# LOC_Os03g11050, ADP-glucose pyrophosphorylase family protein, putative, expressed in Oryza sativa

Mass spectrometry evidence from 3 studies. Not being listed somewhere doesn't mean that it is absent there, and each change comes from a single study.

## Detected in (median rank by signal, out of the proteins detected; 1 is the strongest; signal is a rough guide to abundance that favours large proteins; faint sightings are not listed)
leaf (Oryza sativa with Magnaporthe oryzae) — rank 300 of 2300 (1 study)
leaf — rank 1700 of 4500 (2 studies, 490 to 3000)
shoot — rank 2500 of 4300 (1 study)
shoot (Oryza sativa with Rhizoctonia solani) — rank 2800 of 4300 (1 study)